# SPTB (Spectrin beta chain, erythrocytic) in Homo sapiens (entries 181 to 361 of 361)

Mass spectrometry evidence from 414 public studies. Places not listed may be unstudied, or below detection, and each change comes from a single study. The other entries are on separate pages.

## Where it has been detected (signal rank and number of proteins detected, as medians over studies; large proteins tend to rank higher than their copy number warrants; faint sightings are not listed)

- pancreas  #2000 of 5500 (2 studies, 1700 to 2300)
- endometrium  #1700 of 4000 (1 study)
- K562 cells  #2200 of 6500 (20 studies, middle half 1100 to 2700)
- HEL cells  #2000 of 5500 (1 study)
- lung alveoli  #1100 of 1700 (1 study)
- temporal cortex  #1900 of 4800 (2 studies, 1900 to 2000)
- kidney tubules  #2000 of 5000 (1 study)
- dorsolateral prefrontal cortex  #1500 of 2800 (1 study)
- Merkel cell carcinoma xenograft tumor (Homo sapiens with Mus musculus)  #3000 of 11000 (1 study)
- lymph node  #1300 of 2000 (1 study)
- AGS cells  #2200 of 5200 (2 studies, 2100 to 2200)
- U-87 MG cells  #1500 of 2500 (1 study)
- colorectal tumor  #2400 of 6100 (3 studies, 2200 to 3700)
- tumor  #2400 of 6200 (1 study)
- glioblastoma tumor  #1700 of 3100 (1 study)
- melanoma tumor  #1700 of 2700 (1 study)
- NALM-6 cells  #3000 of 8100 (1 study)
- cartilage chondrocytes  #1800 of 3100 (1 study)
- exocrine pancreas parenchyma  #1600 of 2500 (1 study)
- NCI-H660 cells  #3200 of 9500 (1 study)
- ileum  #2000 of 3500 (1 study)
- T cells  #2100 of 4000 (1 study)
- olfactory bulb  #1800 of 2700 (1 study)
- aortic valve  #2100 of 3800 (1 study)
- middle temporal gyrus  #2000 of 3200 (1 study)
- liver metastasis  #2900 of 7000 (1 study)
- sensorimotor cortex  #2000 of 3200 (1 study)
- substantia nigra  #2500 of 5000 (2 studies, 2200 to 2700)
- HFFF2 cells  #2900 of 6700 (1 study)
- olfactory mucosa  #2000 of 3300 (1 study)
- pancreatic islets  #2400 of 4700 (3 studies, 2200 to 3200)
- COR-L24 cells  #3300 of 8500 (1 study)
- CD34+ hematopoietic stem/progenitor cells  #3000 of 7000 (1 study)
- monocyte-derived mature dendritic cells (Homo sapiens with Human alphaherpesvirus 1)  #2300 of 3900 (1 study)
- BeWo b30 cells  #2400 of 4000 (1 study)
- mature monocyte-derived dendritic cells (Homo sapiens with human herpesvirus 2)  #2300 of 3800 (1 study)
- monocyte-derived mature dendritic cells  #2400 of 3900 (1 study)
- mature monocyte-derived dendritic cells (Homo sapiens with human herpesvirus 1)  #2300 of 3800 (1 study)
- pancreatic duct-like organoids  #2400 of 3900 (1 study)
- ovarian carcinoma  #2500 of 4400 (1 study)
- brainstem  #2400 of 4000 (1 study)
- SH-SY5Y cells  #3400 of 7800 (4 studies, 1700 to 6400)
- mature monocyte-derived dendritic cells  #2400 of 3800 (1 study)
- ovarian tumor  #3400 of 7300 (3 studies, 3000 to 3900)
- pheochromocytoma cells  #2400 of 3600 (1 study)
- low-grade serous ovarian carcinoma cell lines  #3000 of 5500 (1 study)
- Ewing sarcoma xenograft tumors (Homo sapiens with Mus musculus)  #3000 of 5600 (1 study)
- femoral artery  #2500 of 3600 (1 study)
- cortical organoids  #2900 of 4900 (1 study)
- HFFF2 cells (Homo sapiens with Human betaherpesvirus 5)  #3400 of 6800 (1 study)
- monocyte-derived mature dendritic cells (Homo sapiens with Human alphaherpesvirus 2)  #2700 of 3900 (1 study)
- HCT116 cells  #4600 of 11000 (1 study)
- iPSC-derived neural cells  #4100 of 8300 (1 study)
- MDA-MB-231 cells  #3800 of 7000 (2 studies, 2000 to 5600)
- iPSC-derived cardiac cells  #4100 of 6800 (1 study)
- KYSE-270 cells  #4600 of 8300 (1 study)
- mesenchymal stem cells  #4200 of 6800 (1 study)
- colon goblet cells  #4100 of 6800 (1 study)
- colon organoids  #4500 of 7400 (1 study)
- HFFF-TERT fibroblasts (Homo sapiens with Vaccinia virus)  #4600 of 7200 (1 study)
- K029A cells  #4300 of 6300 (1 study)
- Huh7 cells  #5600 of 10000 (2 studies, 4100 to 7000)
- MEG-01 cells  #4800 of 7300 (2 studies, 4500 to 5000)
- mobilized peripheral blood CD34+ cells  #5400 of 8300 (1 study)
- prostate cancer cells  #6200 of 9600 (1 study)
- LS180 cells  #7200 of 11000 (1 study)

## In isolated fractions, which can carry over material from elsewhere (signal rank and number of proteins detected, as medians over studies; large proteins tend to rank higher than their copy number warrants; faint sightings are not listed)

- red blood cells, membranes  #5 of 770 (2 studies, 2 to 8)
- hemodialysis filter membrane eluate, eluate  #9 of 1000 (1 study)
- red blood cells, membrane vesicles  #9 of 410 (1 study)
- metastatic melanoma tissue, extracellular vesicles  #59 of 6000 (1 study)
- cerebral cortex, microvessels  #68 of 6100 (1 study)
- breast adipose tissue, extracellular vesicles  #61 of 2300 (1 study)
- adipocytes, extracellular vesicles  #51 of 920 (1 study)
- stromal vascular fraction, extracellular vesicles  #40 of 390 (1 study)
- placenta, extracellular matrix  #85 of 1100 (1 study)
- skeletal muscle, mitochondria-enriched fraction  #100 of 1100 (1 study)
- K562 cells, lysosomal insoluble fraction  #200 of 3600 (1 study)
- aortic valve, extracellular vesicles  #110 of 900 (1 study)
- brain microvessels, microvessels  #150 of 1600 (1 study)
- carotid atherosclerotic plaque, extracellular vesicles  #120 of 900 (1 study)
- bone marrow, extracellular vesicles  #120 of 950 (1 study)
- neuroblastoma xenograft, plasma membrane  #270 of 4300 (1 study)
- aorta, anion exchange late peak  #160 of 1200 (1 study)
- cerebral cortex, synaptoneurosomes  #350 of 5400 (1 study)
- aorta, anion exchange early peak  #170 of 1200 (1 study)
- blood plasma, extracellular vesicles  #170 of 1100 (6 studies, 33 to 310)
- liver, microsomes  #310 of 3800 (1 study)
- skin, soluble ECM extract  #130 of 700 (1 study)
- appendix, lysosome-enriched fraction  #240 of 2100 (1 study)
- K562 cells, NP-40-soluble fraction  #430 of 5400 (1 study)
- spinal cord, synaptoneurosomes  #440 of 5500 (1 study)
- blood plasma, depleted of abundant proteins  #310 of 1800 (4 studies, 63 to 1000)
- leukocyte- and platelet-rich fibrin, culture medium  #230 of 900 (1 study)
- aorta, whole extract  #280 of 1200 (1 study)
- ascites, extracellular vesicles  #320 of 1500 (1 study)
- MCF-12F cells, mitochondria  #530 of 2100 (1 study)
- platelets, secretome  #510 of 1900 (1 study)
- angular gyrus, Sarkosyl-soluble fraction  #930 of 4000 (1 study)
- K562 cells, lysosomes  #920 of 3700 (1 study)
- angular gyrus, sarkosyl-insoluble fraction  #1400 of 7500 (1 study)
- K562 cells, mitochondria  #930 of 3100 (1 study)

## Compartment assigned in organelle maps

- cytosol  NCI-H727 cells
- plasma membrane (UniProt gives cytoplasm and cytoskeleton)  iNeurons

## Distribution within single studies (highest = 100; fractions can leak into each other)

- HCC1187 cells 100, HCC1954 cells 24, BT-549 cells 21, HCC1937 cells 18, down to SK-BR-3 cells 14
- UT-7 cells 100, HEL92.1.7 cells 66, SET-2 cells 58, Mono-Mac-6 cells 3, down to MM6 cells 1
- stromal vascular fraction 100, white adipose tissue 75, adipocytes 6
- K562 cells 100
- fractions of blood plasma: extracellular vesicles 100
- red blood cells 100, reticulocytes 55, bone marrow reticulocytes 37
- K562 cells 100, MOLM-16 cells 18, NOMO-1 cells 11
- fractions of HEK293T cells: whole 100, microsomes 59, REEP5-positive ER membrane vesicles 34

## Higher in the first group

- high-grade (degraded) vs low-grade (intact) cartilage from the same patients [chondrocytes freshly isolated from knee cartilage of people with osteoarthritis]: 1.3-fold (n=68)
- 0.1% blood spike-in vs no blood [cerebrospinal fluid from human donors]: 17-fold (n=4)
- 1% blood spike-in vs no blood [cerebrospinal fluid from human donors]: 54-fold (n=4)
- differentiated cells vs stem cells [differentiated epithelial cells of human colon organoids grown in vitro vs stem cells of human colon organoids grown in vitro]: 1.7-fold (n=3)
- late basophilic stage vs proerythroblast/early basophilic stage [FACS-sorted erythroid cells from in vitro differentiation of human CD34+ hematopoietic stem and progenitor cells]: 1.7-fold (n=4)
- polychromatophilic stage vs late basophilic stage [FACS-sorted erythroid cells from in vitro differentiation of human CD34+ hematopoietic stem and progenitor cells]: 1.9-fold (n=4)
- orthochromatic stage vs polychromatophilic stage [FACS-sorted erythroid cells from in vitro differentiation of human CD34+ hematopoietic stem and progenitor cells]: 1.6-fold (n=4)
- 14 days on 3D PDMS scaffolds vs day 0 [CD34-positive hematopoietic stem cells from mobilized peripheral blood of healthy donors, expanded in vitro]: 2.2-fold (n=4)
- day 11 vs day 7 of culture [human hematopoietic stem cells cultured ex vivo]: 2.5-fold (n=4)
- day 7 vs day 0 of differentiation [human imBMEP-A immortalized bone marrow erythroid progenitor cells]: 3.2-fold (n=8)
- aneurysm tissue without thrombus vs control aorta [infrarenal abdominal aorta tissue from human adults]: 17-fold (n=5)
- day 60 vs day 5 of maturation, wild type [human iPSC-derived cardiomyocytes]: 85-fold (n=3)
- day 60 vs day 5 of maturation, cTnC D65A mutant [human iPSC-derived cardiomyocytes]: 170-fold (n=3)
- basal-out suspension culture vs Matrigel culture, both in differentiation medium for 6 days [human jejunal enteroids derived from adult stem cells]: 28-fold (n=4)
- apical-out suspension culture vs Matrigel culture, both in differentiation medium for 6 days [human jejunal enteroids derived from adult stem cells]: 55-fold (n=4)
- IGF1 supplementation vs none, day 7 of differentiation [primary human myotubes differentiated in culture from skeletal muscle myoblasts in serum-free medium]: 2.6-fold (n=4)
- IGF1 supplementation vs none, day 8 of differentiation [primary human myotubes differentiated in culture from skeletal muscle myoblasts in serum-free medium]: 1.6-fold (n=4)
- IGF1 supplementation vs none, day 9 of differentiation [primary human myotubes differentiated in culture from skeletal muscle myoblasts in serum-free medium]: 1.6-fold (n=4)
- IGF1 supplementation vs none, day 10 of differentiation [primary human myotubes differentiated in culture from skeletal muscle myoblasts in serum-free medium]: 2.5-fold (n=4)
- IFN-γ (48 h) vs no IFN-γ, both with PTP4A1 siRNA [human NCI-H1944 lung adenocarcinoma cells]: 2.7-fold (n=3)
- erythrocytes vs circulating reticulocytes [human erythrocytes isolated from peripheral blood vs human circulating reticulocytes isolated from peripheral blood]: 1.9-fold (n=4)
- blood frozen at -80 °C for 21 days vs fresh, ultracentrifuged vesicles [erythrocyte membrane vesicles from human donor erythrocytes, purified by ultracentrifugation on a citrate cushion]: 3.1-fold (n=3)
- day 3 vs day 0 of neuronal induction, 3D culture [human ReNcell neural stem cells differentiated into neurons]: 1.8-fold (n=2)
- day 8 vs day 0 of neuronal induction, 3D culture [human ReNcell neural stem cells differentiated into neurons]: 2.9-fold (n=2)
- day 18 vs day 0 of neuronal induction, 3D culture [human ReNcell neural stem cells differentiated into neurons]: 3.6-fold (n=2)
- 2 days after wounding vs 1 day after wounding [full-thickness skin biopsies from leg wounds of healthy older adults]: 3.6-fold (n=14)
- 7 days after wounding vs 1 day after wounding [full-thickness skin biopsies from leg wounds of healthy older adults]: 2.7-fold (n=14)
- periprosthetic joint infection vs non-infectious arthroplasty failure [sonicate fluid from arthroplasty components removed at revision surgery from people]: 2.1-fold (n=24)
- postoperative leakage vs no leakage, day 1 after surgery [postoperative abdominal drain fluid from patients after pancreatic surgery]: 1.6-fold (n=14)
- reconditioning with whole blood vs decellularized [tissue-engineered human veins]: 3.6-fold (n=15)

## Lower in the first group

- influenza A virus infection (18 h) vs mock [human A549 cells]: quantified only in mock (n=3)
- adrenocortical tumour vs normal adrenal tissue [adrenal gland tissue from children]: 4.5-fold (n=32)
- active MSC-EV preparations vs platelet lysate EV control [extracellular vesicles from conditioned medium of human bone marrow mesenchymal stromal cells vs extracellular vesicles prepared from unconditioned platelet lysate-supplemented culture medium]: 1.3-fold (n=3)
- bone marrow (immature) reticulocytes vs circulating reticulocytes [human bone marrow reticulocytes vs human circulating reticulocytes isolated from peripheral blood]: 1.5-fold (n=4)
- triple-negative breast tumor vs matched adjacent non-tumor tissue [surgically resected breast tissue from patients with triple-negative breast cancer]: 6.3-fold (n=9)
- colon tumour vs non-tumour mucosa [extracellular vesicles isolated from the interstitium of human colon tissue]: 2.9-fold (n=10)
- primary colorectal cancer tumour vs normal colon tissue [formalin-fixed paraffin-embedded tissue from colorectal cancer patients]: 3.2-fold (n=16)
- neoplastic parenchyma vs histologically healthy acinar parenchyma [microdissected parenchymal regions of pancreas from pancreatic ductal adenocarcinoma patients]: 2.9-fold (n=9)
- BI03058451 (1 µM, 24 h) vs DMSO [human HEK293 cells]: 1.8-fold (n=3)
- CC-885 (1 µM, 24 h) vs DMSO [human HEK293 cells]: 1.7-fold (n=3)
- hypoxia (1% O2, 1 week) vs normoxia (21% O2) [human HEK293 wild-type cells]: 2.1-fold (n=3)
- MG132 (from 2 h after infection) vs no MG132, in vaccinia virus infection at 12 h [human HFFF-TERT fibroblasts]: 1.6-fold (n=3)
- PMA vs untreated, in SNORD127-inactivated cells [human K562 cells with SNORD127 gene inactivated]: 2.9-fold (n=3)
- PMA vs untreated, in SNORD98-inactivated cells [human K562 cells with SNORD98 gene inactivated]: 3.5-fold (n=4)
- PMA vs untreated, in SNORD91A-inactivated cells [human K562 cells with SNORD91A gene inactivated]: 1.8-fold (n=4)
- MYLIP knockdown vs non-targeting control [lysosomes isolated by Lyso-IP from human K562 CRISPRi cells (total lysosomal extract)]: 1.4-fold (n=3)
- ATP6V1E1 knockdown vs non-targeting control [lysosomes isolated by Lyso-IP from human K562 CRISPRi cells (total lysosomal extract)]: 2-fold (n=3)
- lung adenocarcinoma vs matched adjacent normal lung [surgically resected lung tissue from lung adenocarcinoma patients]: 4.4-fold (n=22)
- lung tumor vs normal tumor-adjacent tissue [lung tissue of non-small cell lung cancer patients]: 5-fold (n=25)
- squamous cell carcinoma vs adenocarcinoma [early-stage non-small cell lung cancer tumours]: 1.5-fold (n=32)
- SW620 vs SW480 cells [human SW620 colorectal adenocarcinoma cells vs human SW480 colorectal adenocarcinoma cells]: 1.3-fold (n=3)
- PMA-differentiated M0 macrophages vs undifferentiated THP-1 monocytes [PMA-differentiated human THP-1 macrophages vs human THP-1 cells]: quantified only in THP-1 monocytes (n=3)

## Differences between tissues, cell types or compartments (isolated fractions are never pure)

- primary adipocytes vs stromal vascular fraction [Homo sapiens]: 9.6-fold lower (n=7)
- anion exchange early peak vs protein extract [guanidine-HCl extracts of thoracic aortic aneurysm tissue from patients]: 3.1-fold higher (n=3)
- EV-rich SEC fraction vs bulk protein SEC fraction [Homo sapiens ascites]: 57-fold higher (n=12)
- immune-enriched vs tumor-enriched cellular neighborhood [archival FFPE triple-negative breast cancer tissue, laser-microdissected cellular neighborhoods]: 7.7-fold higher (n=4)
- artery vs adjacent parenchyma, non-demented control [Homo sapiens]: quantified only in Control artery (n=4)
- isolated cerebral vessels vs bulk cortical tissue [cortical brain tissue of healthy adult humans]: 3.4-fold higher (n=4)
- fibroblastic foci vs IPF alveoli [laser-capture microdissected formalin-fixed lung tissue from humans]: 20-fold lower (n=12)
- microsomes vs cell lysate [human HEK293T cells expressing cleavable epitope-tagged REEP5]: 1.8-fold lower (n=3)
- blood vessels vs alveoli [laser-microdissected formalin-fixed paraffin-embedded lung sections from people with idiopathic pulmonary fibrosis]: 2.8-fold higher (n=3)
- islets vs exocrine tissue, non-pregnant [Homo sapiens]: 2.1-fold higher (n=6)
- red blood cells vs dermal interstitial fluid [Homo sapiens]: 7600-fold higher (n=5)
- skull vs vertebra [Homo sapiens]: 1.6-fold higher (n=15)
- visceral vs subcutaneous adipose tissue [Homo sapiens]: 4-fold lower (n=32)

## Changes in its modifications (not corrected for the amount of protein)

- S1226 phosphorylation (P11277): advanced heart failure vs non-failing control [left ventricle myocardium of adult humans]: 1.9-fold higher (n=8)
- S1301 phosphorylation (P11277): orthochromatic stage vs polychromatophilic stage [FACS-sorted erythroid cells from in vitro differentiation of human CD34+ hematopoietic stem and progenitor cells]: 2.2-fold higher (n=4)
- S1455 phosphorylation (P11277): orthochromatic stage vs polychromatophilic stage [FACS-sorted erythroid cells from in vitro differentiation of human CD34+ hematopoietic stem and progenitor cells]: 3.1-fold higher (n=4)
- S2034 phosphorylation (P11277): CRP-XL (10 µg/ml, 5 min) vs resting [washed blood platelets from healthy adult volunteers]: 2.3-fold higher (n=5)
- S2124 phosphorylation (P11277): CRP-XL (10 µg/ml, 5 min) vs resting [washed blood platelets from healthy adult volunteers]: 1.4-fold lower (n=5)